## Sphingolipid changes in human A549 lung cancer cells treated with 5 µM fumonisin B1

Human A549 lung cancer cells were treated for 24 h with 5 µM fumonisin B1 or vehicle (0.1% DMSO), in medium with 20% fetal bovine serum and 13C-labelled serine and glycine. Fumonisin B1 is a mycotoxin that inhibits ceramide synthases, the enzymes that attach fatty acyl chains to sphinganine and sphingosine. It is usually described as a general inhibitor of these enzymes, but the study reports that it is selective among the synthase isozymes. Sphingolipids were quantified by reversed-phase LC-MS.

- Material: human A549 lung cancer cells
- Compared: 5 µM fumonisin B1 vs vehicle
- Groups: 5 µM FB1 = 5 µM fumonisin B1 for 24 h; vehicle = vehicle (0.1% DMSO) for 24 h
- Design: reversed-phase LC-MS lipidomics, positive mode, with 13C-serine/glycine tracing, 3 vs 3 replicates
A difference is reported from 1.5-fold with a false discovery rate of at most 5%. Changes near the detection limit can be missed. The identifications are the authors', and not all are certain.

Of 25 compounds tested, none was higher and 2 lower in “5 µM FB1” than in “vehicle”.

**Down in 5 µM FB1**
Cer 18:0;O2/16:0: 4×, 3/3 agree; Cer 18:1;O2/16:0: 3.5×, 3/3 agree.

The C16 species decrease: the dihydroceramide Cer 18:0;O2/16:0 falls about fourfold and Cer 18:1;O2/16:0 about 3.5-fold. Ceramides with longer acyl chains do not pass the test at this dose.